# Proteins in serum-free conditioned medium of human MDA-MB-231 breast cancer cells [1-385 of 2698]

MDA-MB-231 is a triple-negative breast cancer cell line with a mesenchymal-like, highly invasive character. The cells were washed free of serum and left in serum-free medium for 24 hours, and the conditioned medium was cleared of debris, concentrated and analysed. These are the untreated controls of a study on how protein kinase D, a Golgi kinase that controls the budding of secretory vesicles, shapes what these cells release.

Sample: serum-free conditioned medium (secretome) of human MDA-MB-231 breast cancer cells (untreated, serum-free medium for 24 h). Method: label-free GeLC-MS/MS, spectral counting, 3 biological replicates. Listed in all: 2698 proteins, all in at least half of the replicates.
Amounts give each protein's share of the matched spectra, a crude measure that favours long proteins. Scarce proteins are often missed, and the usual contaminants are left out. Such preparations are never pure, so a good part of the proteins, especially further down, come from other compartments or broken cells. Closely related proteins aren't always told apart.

1. HSP90AA1/HSP90AA5P | 9400 ppm, usual location: nucleus and cytoplasm
2. ENO1 | 9400 ppm, usual location: cytoplasm and cell membrane
3. LAMA5 | 9100 ppm, usual location: secreted and extracellular space
4. THBS1 | 9000 ppm, usual location: secreted and cell surface
5. CTSD | 8300 ppm, usual location: lysosome and melanosome
6. FN1 | 8200 ppm, usual location: secreted and extracellular space
7. HSPG2 | 8100 ppm, usual location: secreted and extracellular space
8. ACTN4 | 7900 ppm, usual location: nucleus and cytoplasm
9. PLEC | 7800 ppm, usual location: cytoplasm and cytoskeleton
10. ACTB | 7300 ppm, usual location: cytoplasm and cytoskeleton
11. GAPDH | 6900 ppm, usual location: cytoplasm and cytosol
12. FLNB | 6800 ppm, usual location: cytoplasm and cell cortex
13. PKM/PKLR | 6700 ppm, usual location: cytoplasm and nucleus
14. HSPA8 | 6400 ppm, usual location: cytoplasm and melanosome
15. MYH9 | 6300 ppm, usual location: cytoplasm and cytoskeleton
16. AGRN | 6200 ppm, usual location: secreted and extracellular space
17. QSOX1 | 5500 ppm, usual location: Golgi and secreted
18. VIM | 5400 ppm, usual location: cytoplasm and cytoskeleton
19. FLNA | 5200 ppm, usual location: cytoplasm and cell cortex
20. FASN | 5000 ppm, usual location: cytoplasm and melanosome
21. LAMC1 | 5000 ppm, usual location: secreted and extracellular space
22. C3/METTL18 | 4700 ppm, usual location: secreted and cell surface
23. PXDN | 4700 ppm, usual location: secreted and extracellular space
24. LMNA | 4700 ppm, usual location: nucleus and nucleoplasm
25. HSP90AB1 | 4600 ppm, usual location: cytoplasm and melanosome
26. MSN | 4500 ppm, usual location: cell membrane and cytoplasm
27. ALDOA | 4500 ppm, usual location: cytoplasm and myofibril
28. PCSK9 | 4300 ppm, usual location: cytoplasm and secreted
29. LGALS3BP | 4300 ppm, usual location: secreted and extracellular space
30. CLTC | 4200 ppm, usual location: cytoplasmic vesicle membrane and membrane
31. EEF2 | 4200 ppm, usual location: cytoplasm and nucleus
32. TLN1 | 4100 ppm, usual location: cell projection and ruffle membrane
33. SPTAN1 | 4000 ppm, usual location: cytoplasm and cytoskeleton
34. ACTN1 | 4000 ppm, usual location: cytoplasm and cytoskeleton
35. TUBB4B | 3900 ppm, usual location: cytoplasm and cytoskeleton
36. PSAP | 3800 ppm, usual location: lysosome and secreted
37. FBN1 | 3800 ppm, usual location: secreted and extracellular space
38. LAMB1 | 3800 ppm, usual location: secreted and extracellular space
39. YWHAE | 3400 ppm, usual location: nucleus and cytoplasm
40. LDHA/LDHAL6A | 3400 ppm, usual location: cytoplasm
41. SPTBN1 | 3400 ppm, usual location: cytoplasm and cytoskeleton
42. FLNC | 3400 ppm, usual location: cytoplasm and membrane
43. LAMB2/LAMB4 | 3200 ppm, usual location: secreted and extracellular space
44. IGFBP7 | 3200 ppm, usual location: secreted
45. LOXL2 | 3200 ppm, usual location: secreted and extracellular space
46. PGK1 | 3100 ppm, usual location: cytoplasm and cytosol
47. TKT | 3000 ppm
48. HSPA5 | 3000 ppm, usual location: endoplasmic reticulum and melanosome
49. TPI1 | 2900 ppm, usual location: cytoplasm
50. CLSTN1 | 2900 ppm, usual location: postsynaptic cell membrane and endoplasmic reticulum
51. VCL | 2900 ppm, usual location: cell membrane and cell junction
52. DYNC1H1 | 2900 ppm, usual location: cytoplasm and cytoskeleton
53. PLAT | 2900 ppm, usual location: secreted and extracellular space
54. IQGAP1 | 2900 ppm, usual location: cell membrane and nucleus
55. TUBA1B/TUBA4B | 2700 ppm, usual location: cytoplasm and cytoskeleton
56. APP | 2700 ppm, usual location: cell membrane and membrane
57. CFH/CFHR1/CFHR3/… | 2700 ppm, usual location: secreted
58. HSPA1A/HSPA1B | 2600 ppm, usual location: cytoplasm and nucleus
59. HEXB | 2500 ppm, usual location: lysosome and cytoplasmic vesicle
60. EEF1A1/EEF1A1P5 | 2500 ppm, usual location: cytoplasm and nucleus
61. NCL | 2400 ppm, usual location: nucleus and nucleolus
62. GPI | 2300 ppm, usual location: cytoplasm and secreted
63. GDI2 | 2300 ppm, usual location: cytoplasm and membrane
64. IGFBP4 | 2200 ppm, usual location: secreted
65. APLP2 | 2200 ppm, usual location: cell membrane and nucleus
66. PLOD1 | 2200 ppm, usual location: rough endoplasmic reticulum membrane
67. LAMC2 | 2200 ppm, usual location: secreted and extracellular space
68. WDR1 | 2200 ppm, usual location: cytoplasm and cytoskeleton
69. LGMN | 2200 ppm, usual location: lysosome
70. GRN | 2200 ppm, usual location: secreted and lysosome
71. VCP | 2100 ppm, usual location: cytoplasm and cytosol
72. YWHAZ | 2000 ppm, usual location: cytoplasm and melanosome
73. HSPA4 | 2000 ppm, usual location: cytoplasm
74. COL12A1 | 2000 ppm, usual location: secreted and extracellular space
75. ECM1 | 2000 ppm, usual location: secreted and extracellular space
76. CTSB | 2000 ppm, usual location: lysosome and melanosome
77. LTBP1 | 2000 ppm, usual location: secreted and extracellular space
78. COL6A1 | 2000 ppm, usual location: secreted and extracellular space
79. ACLY | 2000 ppm, usual location: cytoplasm and cytosol
80. PPIA/PPIAL4F/PPIAL4C/… | 2000 ppm, usual location: cytoplasm and secreted
81. IPO5 | 1900 ppm, usual location: cytoplasm and nucleus
82. LDHB/LDHC | 1900 ppm, usual location: cytoplasm and mitochondrion
83. CSF1 | 1900 ppm, usual location: cell membrane and secreted
84. PFN1 | 1900 ppm, usual location: cytoplasm and cytoskeleton
85. EEF1G | 1900 ppm
86. CTSC | 1900 ppm, usual location: lysosome
87. HNRNPA2B1 | 1800 ppm, usual location: nucleus and nucleoplasm
88. EIF4A1 | 1800 ppm, usual location: cytoplasm and perinuclear region
89. PGAM1/PGAM2/PGAM4 | 1800 ppm
90. DDB1 | 1800 ppm, usual location: cytoplasm and nucleus
91. PRDX1 | 1800 ppm, usual location: cytoplasm and melanosome
92. ANXA2/ANXA2P2 | 1700 ppm, usual location: secreted and extracellular space
93. ALCAM | 1700 ppm, usual location: cell membrane and cell projection
94. ILF3 | 1700 ppm, usual location: nucleus and nucleolus
95. CTSZ | 1700 ppm, usual location: lysosome
96. PDCD6IP | 1700 ppm, usual location: cytoplasm and cytosol
97. CCN1 | 1700 ppm, usual location: secreted
98. PLOD3 | 1700 ppm, usual location: rough endoplasmic reticulum and endoplasmic reticulum
99. DAG1 | 1700 ppm, usual location: secreted and extracellular space
100. KPNB1 | 1600 ppm, usual location: cytoplasm and nucleus
101. TGFBI | 1600 ppm, usual location: secreted and extracellular space
102. EDIL3 | 1600 ppm, usual location: secreted
103. CLIC1 | 1600 ppm, usual location: nucleus and cytoplasm
104. UBA1 | 1600 ppm, usual location: cytoplasm and mitochondrion
105. NRP1 | 1600 ppm, usual location: secreted and mitochondrion
106. LTA4H | 1600 ppm, usual location: cytoplasm
107. TARS1 | 1600 ppm, usual location: cytoplasm
108. HSPH1 | 1600 ppm, usual location: cytoplasm
109. HEXA | 1600 ppm, usual location: lysosome
110. NPC2 | 1600 ppm, usual location: secreted and endoplasmic reticulum
111. TPP1 | 1600 ppm, usual location: lysosome and melanosome
112. STIP1 | 1600 ppm, usual location: cytoplasm and nucleus
113. PDIA3 | 1600 ppm, usual location: endoplasmic reticulum and melanosome
114. CCT3 | 1500 ppm, usual location: cytoplasm
115. CFL1 | 1500 ppm, usual location: nucleus and cytoplasm
116. KRT8 | 1500 ppm, usual location: cytoplasm and nucleus
117. CAND1/CAND2 | 1500 ppm, usual location: cytoplasm and nucleus
118. COL7A1 | 1500 ppm, usual location: secreted and extracellular space
119. PYGL | 1500 ppm, usual location: cytoplasm and cytosol
120. TGFB2 | 1500 ppm, usual location: secreted and extracellular space
121. PABPC1 | 1500 ppm, usual location: cytoplasm and stress granule
122. NUCB1 | 1500 ppm, usual location: Golgi and cytoplasm
123. FKBP4 | 1500 ppm, usual location: cytoplasm and cytosol
124. PPIB | 1500 ppm, usual location: virion and endoplasmic reticulum
125. CCN2 | 1500 ppm, usual location: secreted and extracellular space
126. PA2G4 | 1500 ppm, usual location: cytoplasm and nucleus
127. PDIA4 | 1400 ppm, usual location: endoplasmic reticulum and melanosome
128. EPRS1 | 1400 ppm, usual location: cytoplasm and cytosol
129. NPEPPS/NPEPPSL1 | 1400 ppm, usual location: cytoplasm and cytosol
130. PLS3 | 1400 ppm, usual location: cytoplasm
131. NAMPT | 1400 ppm, usual location: nucleus and cytoplasm
132. NME2 | 1400 ppm, usual location: cytoplasm and cell projection
133. TPM3 | 1400 ppm, usual location: cytoplasm and cytoskeleton
134. CRIM1 | 1400 ppm, usual location: secreted and cell membrane
135. HSP90B1 | 1400 ppm, usual location: endoplasmic reticulum and sarcoplasmic reticulum lumen
136. PGM1 | 1400 ppm, usual location: cytoplasm
137. CST3 | 1400 ppm, usual location: secreted
138. CSE1L | 1400 ppm, usual location: cytoplasm and nucleus
139. GNS | 1400 ppm, usual location: lysosome
140. PGD | 1400 ppm, usual location: cytoplasm
141. MAN2B1 | 1400 ppm, usual location: lysosome
142. MDH2 | 1400 ppm, usual location: mitochondrion
143. CPVL | 1400 ppm
144. PYGB | 1400 ppm
145. FAT1 | 1300 ppm, usual location: cell membrane and nucleus
146. HNRNPK | 1300 ppm, usual location: cytoplasm and nucleus
147. MET | 1300 ppm, usual location: membrane and secreted
148. AHNAK | 1300 ppm, usual location: nucleus
149. HNRNPA1/HNRNPA1L2 | 1300 ppm, usual location: nucleus and cytoplasm
150. FRAS1 | 1300 ppm, usual location: cell membrane
151. SERPINE1 | 1300 ppm, usual location: secreted
152. CCT8 | 1300 ppm, usual location: cytoplasm and cytoskeleton
153. PLAU | 1300 ppm, usual location: secreted
154. TIMP1 | 1300 ppm, usual location: secreted
155. CAP1 | 1300 ppm, usual location: cell membrane
156. CSPG4 | 1300 ppm, usual location: cell membrane and apical cell membrane
157. XRCC6 | 1300 ppm, usual location: nucleus and chromosome
158. PLOD2 | 1200 ppm, usual location: rough endoplasmic reticulum membrane
159. MAN2A1 | 1200 ppm, usual location: Golgi
160. RARS1 | 1200 ppm, usual location: cytoplasm and cytosol
161. P4HB | 1200 ppm, usual location: endoplasmic reticulum and melanosome
162. CLU | 1200 ppm, usual location: secreted and cytoplasm
163. PRDX6 | 1200 ppm, usual location: cytoplasm and lysosome
164. AHCY | 1200 ppm, usual location: cytoplasm and melanosome
165. EFEMP1 | 1200 ppm, usual location: secreted and extracellular space
166. C1R | 1200 ppm, usual location: secreted and cell surface
167. TCP1 | 1200 ppm, usual location: cytoplasm and cytosol
168. ACTR3 | 1200 ppm, usual location: cytoplasm and cytoskeleton
169. FUCA2 | 1200 ppm, usual location: secreted
170. DPYSL2 | 1200 ppm, usual location: cytoplasm and cytosol
171. AKR1B1 | 1200 ppm, usual location: cytoplasm
172. CNDP2 | 1200 ppm, usual location: cytoplasm
173. VARS1 | 1200 ppm
174. MYOF/ACAT1 | 1100 ppm, usual location: cell membrane and nucleus
175. IGF2R | 1100 ppm, usual location: Golgi and endosome membrane
176. CFB | 1100 ppm, usual location: secreted and cell surface
177. GBA1 | 1100 ppm, usual location: lysosome
178. SND1 | 1100 ppm, usual location: cytoplasm and nucleus
179. CTSA | 1100 ppm, usual location: lysosome
180. DHX9 | 1100 ppm, usual location: nucleus and nucleoplasm
181. RACK1 | 1100 ppm, usual location: cell membrane and cytoplasm
182. HMGB1/HMGB1P1 | 1100 ppm, usual location: nucleus and chromosome
183. HSPA13 | 1100 ppm, usual location: microsome and endoplasmic reticulum
184. MACF1 | 1100 ppm, usual location: cytoplasm and cytoskeleton
185. TFRC/TFR2 | 1100 ppm, usual location: cell membrane and melanosome
186. EZR | 1100 ppm, usual location: apical cell membrane and cell projection
187. NPM1 | 1100 ppm, usual location: nucleus and nucleolus
188. GANAB | 1100 ppm, usual location: endoplasmic reticulum and Golgi
189. RPSA | 1100 ppm, usual location: cell membrane and cytoplasm
190. SEMA7A | 1100 ppm, usual location: cell membrane
191. PPP2R1A | 1100 ppm, usual location: cytoplasm and nucleus
192. CTSL/CTSK | 1100 ppm, usual location: lysosome and apical cell membrane
193. RPS27A | 1000 ppm, usual location: cytoplasm and nucleus
194. RNPEP | 1000 ppm, usual location: secreted
195. ATIC | 1000 ppm, usual location: cytoplasm and cytosol
196. CCT5 | 1000 ppm, usual location: cytoplasm and cytoskeleton
197. PEBP1 | 1000 ppm, usual location: cytoplasm
198. GSN/DNAI7 | 1000 ppm, usual location: cytoplasm and cytoskeleton
199. PARP1 | 1000 ppm, usual location: chromosome and nucleus
200. CAPG | 1000 ppm, usual location: nucleus and cytoplasm
201. SUPT16H | 1000 ppm, usual location: nucleus and chromosome
202. HSPA9 | 1000 ppm, usual location: mitochondrion and nucleus
203. SERPINB1 | 1000 ppm, usual location: secreted and cytoplasm
204. TINAGL1 | 1000 ppm, usual location: secreted
205. GOT1 | 1000 ppm, usual location: cytoplasm
206. QARS1 | 1000 ppm, usual location: cytoplasm and cytosol
207. FSTL1 | 1000 ppm, usual location: secreted
208. CEMIP | 990 ppm, usual location: nucleus and cytoplasm
209. GARS1 | 990 ppm, usual location: cytoplasm and cell projection
210. SRGN | 990 ppm, usual location: cytoplasmic granule and cytolytic granule
211. CARS1 | 990 ppm, usual location: cytoplasm
212. SF3B3 | 990 ppm, usual location: nucleus
213. GLB1 | 980 ppm, usual location: lysosome and cytoplasm
214. RPS3 | 980 ppm, usual location: cytoplasm and nucleus
215. CCT7 | 970 ppm, usual location: cytoplasm
216. GALNT2 | 960 ppm, usual location: Golgi and secreted
217. LDLR | 960 ppm, usual location: cell membrane and membrane
218. MAP1B/MAP1A | 950 ppm, usual location: cytoplasm and cytoskeleton
219. PLBD2 | 950 ppm, usual location: lysosome
220. LAMB3 | 950 ppm, usual location: secreted and extracellular space
221. CCT2 | 950 ppm, usual location: cytoplasm
222. IDH1 | 950 ppm, usual location: cytoplasm and cytosol
223. PTX3 | 940 ppm, usual location: secreted
224. DDX39B | 930 ppm, usual location: nucleus and cytoplasm
225. SYNCRIP | 930 ppm, usual location: cytoplasm and microsome
226. PSMD2 | 930 ppm
227. AP2B1 | 930 ppm, usual location: cell membrane and membrane
228. SNRNP200 | 930 ppm, usual location: nucleus
229. GBE1 | 930 ppm
230. XRCC5 | 920 ppm, usual location: nucleus and nucleolus
231. GGH | 920 ppm, usual location: secreted and extracellular space
232. MAN2B2 | 910 ppm, usual location: secreted
233. RNH1 | 910 ppm, usual location: cytoplasm and nucleus
234. EIF3B | 910 ppm, usual location: cytoplasm and stress granule
235. GSTO1 | 910 ppm, usual location: cytoplasm and cytosol
236. PNP | 910 ppm, usual location: cytoplasm
237. HNRNPD | 910 ppm, usual location: nucleus and cytoplasm
238. ATP1A1/ATP1A3 | 900 ppm, usual location: cell membrane and basolateral cell membrane
239. HSPD1 | 900 ppm, usual location: mitochondrion
240. SEMA3C | 900 ppm, usual location: secreted
241. TUBB/TUBB8B | 900 ppm, usual location: cytoplasm and cytoskeleton
242. SDCBP | 900 ppm, usual location: cell junction and focal adhesion
243. EIF3A | 890 ppm, usual location: cytoplasm
244. ITGB1 | 880 ppm, usual location: cell membrane and cell projection
245. CST1 | 880 ppm, usual location: secreted
246. IARS1 | 880 ppm, usual location: cytoplasm and cytosol
247. YWHAB | 880 ppm, usual location: cytoplasm and melanosome
248. CLIC4/CLIC2 | 880 ppm, usual location: cytoplasm and cytoskeleton
249. NARS1 | 880 ppm, usual location: cytoplasm
250. PRCP | 870 ppm, usual location: lysosome
251. IGFBP1 | 860 ppm, usual location: secreted
252. PTPRF | 860 ppm, usual location: membrane
253. CAPZB | 860 ppm, usual location: cytoplasm and cytoskeleton
254. WARS1 | 860 ppm, usual location: cytoplasm
255. IPO7 | 850 ppm, usual location: cytoplasm and nucleus
256. PAFAH1B1 | 850 ppm, usual location: cytoplasm and cytoskeleton
257. TPP2 | 850 ppm, usual location: cytoplasm and nucleus
258. TIMP2 | 850 ppm, usual location: secreted
259. KRT7 | 850 ppm, usual location: cytoplasm
260. NEO1 | 840 ppm, usual location: cell membrane
261. KRT18 | 840 ppm, usual location: nucleus and cytoplasm
262. GAA | 840 ppm, usual location: lysosome
263. CLSTN3 | 840 ppm, usual location: postsynaptic cell membrane and endoplasmic reticulum
264. EIF3L | 830 ppm, usual location: cytoplasm
265. CCT4 | 830 ppm, usual location: cytoplasm and melanosome
266. RPL5 | 830 ppm, usual location: cytoplasm and nucleus
267. TALDO1 | 830 ppm, usual location: nucleus and cytoplasm
268. LTBP4 | 820 ppm, usual location: secreted and extracellular space
269. KTN1 | 820 ppm, usual location: endoplasmic reticulum
270. PSMA6 | 820 ppm, usual location: cytoplasm and nucleus
271. IGFBPL1 | 820 ppm, usual location: secreted
272. CAPN2 | 820 ppm, usual location: cytoplasm and cell membrane
273. TXNRD1 | 820 ppm, usual location: cytoplasm and nucleus
274. HNRNPL | 810 ppm, usual location: nucleus and nucleoplasm
275. RPL10A | 810 ppm, usual location: cytoplasm
276. DPP3 | 810 ppm, usual location: cytoplasm and cytosol
277. TNPO1 | 810 ppm, usual location: cytoplasm and nucleus
278. GOT2 | 810 ppm, usual location: mitochondrion and cell membrane
279. PFAS | 810 ppm, usual location: cytoplasm
280. CORO1C/CORO6 | 810 ppm, usual location: cell membrane and cell projection
281. HDGF | 810 ppm, usual location: nucleus and cytoplasm
282. H4C1 | 810 ppm, usual location: nucleus and chromosome
283. AXL | 810 ppm, usual location: cell membrane
284. SLC3A2 | 810 ppm, usual location: apical cell membrane and cell membrane
285. TAGLN2/TAGLN3 | 800 ppm
286. PGM2 | 790 ppm, usual location: cytoplasm and cytosol
287. YWHAQ | 790 ppm, usual location: cytoplasm
288. ANXA1 | 790 ppm, usual location: nucleus and cytoplasm
289. EIF3C/EIF3CL | 790 ppm, usual location: cytoplasm
290. NT5E | 790 ppm, usual location: cell membrane
291. QSOX2 | 780 ppm, usual location: membrane and secreted
292. ANXA6 | 780 ppm, usual location: cytoplasm and melanosome
293. DARS1 | 780 ppm, usual location: cytoplasm and cytosol
294. EXT2 | 780 ppm, usual location: Golgi and endoplasmic reticulum
295. COL18A1 | 780 ppm, usual location: secreted and extracellular space
296. MFGE8 | 770 ppm, usual location: membrane and secreted
297. MUC5B | 770 ppm, usual location: secreted
298. DHX15 | 770 ppm, usual location: nucleus and nucleolus
299. XPO1 | 770 ppm, usual location: cytoplasm and nucleus
300. GOLM1 | 770 ppm, usual location: Golgi
301. HUWE1/CARNS1 | 770 ppm, usual location: cytoplasm and nucleus
302. HNRNPU | 760 ppm, usual location: nucleus and chromosome
303. GPC1 | 760 ppm, usual location: cell membrane and endosome
304. GALNT10/GALNTL6 | 760 ppm, usual location: Golgi
305. ILF2 | 750 ppm, usual location: nucleus and nucleolus
306. PAM | 750 ppm, usual location: cytoplasmic vesicle and secretory vesicle membrane
307. PSMA3 | 750 ppm, usual location: cytoplasm and nucleus
308. ARHGDIA | 750 ppm, usual location: cytoplasm
309. BMP1/TLL2 | 750 ppm, usual location: Golgi and secreted
310. HK1 | 750 ppm, usual location: mitochondrion and cytoplasm
311. EPHA2/EPHA8 | 750 ppm, usual location: cell membrane and cell projection
312. SRPX | 740 ppm, usual location: cell surface
313. PARK7 | 740 ppm, usual location: cell membrane and cytoplasm
314. TPM4/CCDC57 | 740 ppm, usual location: cytoplasm and cytoskeleton
315. PPA1 | 740 ppm, usual location: cytoplasm
316. EIF5B | 730 ppm, usual location: cytoplasm
317. CAD | 730 ppm, usual location: cytoplasm and nucleus
318. EIF5A/EIF5AL1 | 730 ppm, usual location: cytoplasm and nucleus
319. SERPINB6 | 730 ppm, usual location: cytoplasm
320. ARPC2 | 730 ppm, usual location: cytoplasm and cytoskeleton
321. SGSH | 730 ppm, usual location: lysosome
322. GSS | 730 ppm
323. MDH1 | 730 ppm, usual location: cytoplasm and cytosol
324. APEX1 | 720 ppm, usual location: nucleus and nucleolus
325. RRBP1 | 720 ppm, usual location: endoplasmic reticulum
326. TPR | 720 ppm, usual location: nucleus and nuclear pore complex
327. PFKP | 720 ppm, usual location: cytoplasm
328. CACYBP | 720 ppm, usual location: nucleus and cytoplasm
329. SSRP1 | 720 ppm, usual location: nucleus and nucleolus
330. CKAP5 | 720 ppm, usual location: cytoplasm and cytoskeleton
331. PSAT1 | 710 ppm
332. NUDC | 700 ppm, usual location: cytoplasm and cytoskeleton
333. NAGLU | 700 ppm, usual location: lysosome
334. HYOU1/TEX15 | 700 ppm, usual location: endoplasmic reticulum
335. SFPQ | 700 ppm, usual location: nucleus and cytoplasm
336. FUCA1 | 690 ppm, usual location: lysosome
337. OLA1 | 690 ppm, usual location: cytoplasm and nucleus
338. NUMA1 | 690 ppm, usual location: nucleus and nucleoplasm
339. PTK7 | 690 ppm, usual location: membrane and cell junction
340. CAPZA1 | 680 ppm, usual location: cytoplasm and cytoskeleton
341. RAN | 680 ppm, usual location: nucleus and cytoplasm
342. COL4A2 | 680 ppm, usual location: secreted and extracellular space
343. G3BP1 | 680 ppm, usual location: cytoplasm and cytosol
344. COPB2 | 680 ppm, usual location: cytoplasm and cytosol
345. LTBP3 | 680 ppm, usual location: secreted and extracellular space
346. GAS6 | 670 ppm, usual location: secreted
347. ENO2 | 670 ppm, usual location: cytoplasm and cell membrane
348. PSMA1 | 670 ppm, usual location: cytoplasm and nucleus
349. LOX | 670 ppm, usual location: secreted and extracellular space
350. FTH1 | 650 ppm, usual location: cytoplasm and lysosome
351. ADAM10 | 650 ppm, usual location: cell membrane and Golgi
352. PRSS23 | 650 ppm, usual location: secreted
353. TRIM28 | 650 ppm, usual location: nucleus
354. PRMT1/PRMT8 | 650 ppm, usual location: nucleus and nucleoplasm
355. SERPINH1 | 650 ppm, usual location: endoplasmic reticulum
356. FABP5 | 650 ppm, found in 2 of 3, usual location: cytoplasm and nucleus
357. PREP | 640 ppm, usual location: cytoplasm
358. SDF4 | 640 ppm, usual location: Golgi and cytoplasm
359. ACTR2 | 640 ppm, usual location: cytoplasm and cytoskeleton
360. COPA | 640 ppm, usual location: cytoplasm and Golgi
361. ECPAS | 640 ppm, usual location: endoplasmic reticulum and endosome
362. LRP1 | 640 ppm, usual location: cell membrane and membrane
363. KIF5B | 640 ppm, usual location: cytoplasm and cytoskeleton
364. PSMA7/PSMA8 | 640 ppm, usual location: cytoplasm and nucleus
365. IMPDH2 | 640 ppm, usual location: cytoplasm and nucleus
366. VAT1 | 640 ppm, usual location: cytoplasm and mitochondrion
367. CALR | 640 ppm, usual location: endoplasmic reticulum and cytoplasm
368. RANGAP1 | 640 ppm, usual location: cytoplasm and nucleus
369. EIF3D | 630 ppm, usual location: cytoplasm
370. G6PD | 630 ppm, usual location: cytoplasm and cytosol
371. EXT1/EXTL1 | 630 ppm, usual location: Golgi and endoplasmic reticulum
372. PAICS | 630 ppm
373. STRAP | 630 ppm, usual location: cytoplasm and nucleus
374. RBBP7 | 630 ppm, usual location: nucleus
375. FTL | 630 ppm, usual location: cytoplasmic vesicle and autophagosome
376. ACO1 | 630 ppm, usual location: cytoplasm and cytosol
377. EIF4G1 | 630 ppm, usual location: cytoplasm and nucleus
378. HLA-A | 630 ppm, usual location: cell membrane and endoplasmic reticulum
379. CPD | 620 ppm, usual location: cell membrane
380. GLOD4 | 620 ppm, usual location: mitochondrion
381. ANXA5 | 620 ppm
382. ARPC1B | 620 ppm, usual location: cytoplasm and cytoskeleton
383. EGFR/ERBB2 | 620 ppm, usual location: cell membrane and endoplasmic reticulum
384. GUSB | 620 ppm, usual location: lysosome
385. HNRNPC | 620 ppm, usual location: nucleus

Basement-membrane and matrix proteins such as laminin alpha-5, perlecan, agrin, thrombospondin-1 and fibronectin rank near the top, alongside secreted enzymes like cathepsin D, QSOX1 and LOXL2. Abundant cytoplasmic proteins such as HSP90, enolase, actin and GAPDH are also prominent. Conditioned medium routinely picks these up from extracellular vesicles and from cells that break or die, so not every protein here is actively secreted.